Title: Sus scrofa AIMP1 (Aminoacyl tRNA synthetase complex interacting multifunctional protein 1)

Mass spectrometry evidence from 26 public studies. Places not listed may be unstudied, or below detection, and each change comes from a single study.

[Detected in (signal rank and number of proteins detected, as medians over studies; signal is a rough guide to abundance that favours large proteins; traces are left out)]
• IPEC-J2 cells (Sus scrofa with Salmonella enterica)	no. 320 of 2100 (1 study)
• IPEC-J2 cells	no. 330 of 2000 (1 study)
• fermented sausage (Sus scrofa with Lactococcus lactis)	no. 340 of 1900 (1 study)
• pancreatic ductal organoids	no. 820 of 8300 (1 study)
• left ventricle	no. 700 of 5000 (1 study)
• pancreas	no. 830 of 6500 (2 studies, 590 to 1100)
• right ventricle	no. 810 of 5000 (1 study)
• endometrium	no. 860 of 5100 (1 study)
• left atrium	no. 880 of 5200 (1 study)
• right atrium	no. 890 of 5200 (1 study)
• granulosa cells	no. 850 of 4300 (1 study)
• liver	no. 1100 of 5600 (1 study)
• stomach pylorus	no. 820 of 3000 (1 study)
• ileum	no. 870 of 3300 (1 study)
• vocal fold	no. 640 of 1600 (1 study)
• pituitary gland	no. 1300 of 6400 (1 study)
• peripheral blood mononuclear cells	no. 880 of 2800 (1 study)
• jejunum (Sus scrofa domesticus with Porcine epidemic diarrhea virus)	no. 610 of 1300 (1 study)
• lung	no. 1200 of 4600 (1 study)
• jejunum	no. 630 of 1300 (1 study)
• proximal colon	no. 1100 of 3500 (1 study)
• jejunum	no. 1100 of 3500 (1 study)
• duodenum	no. 1100 of 3500 (1 study)
• heart left ventricle	no. 900 of 2400 (2 studies, 850 to 940)
• anterior pituitary cells	no. 1500 of 6400 (1 study)
• airway leukocytes	no. 930 of 2400 (1 study)
• lung	no. 1400 of 4200 (2 studies, 1100 to 1800)
• longissimus dorsi muscle	no. 1600 of 5100 (1 study)
• cecum	no. 1400 of 3500 (1 study)
• skeletal muscle	no. 1300 of 3000 (1 study)
• lung lower lobe	no. 1400 of 3200 (1 study)
• cerebral cortex	no. 1700 of 4600 (1 study)
• lung upper lobe	no. 1400 of 2900 (1 study)
• distal colon	no. 1500 of 3200 (1 study)
• caudate nucleus	no. 2100 of 5100 (1 study)
• heart	no. 1500 of 2400 (1 study)
• kidney	no. 1900 of 3300 (1 study)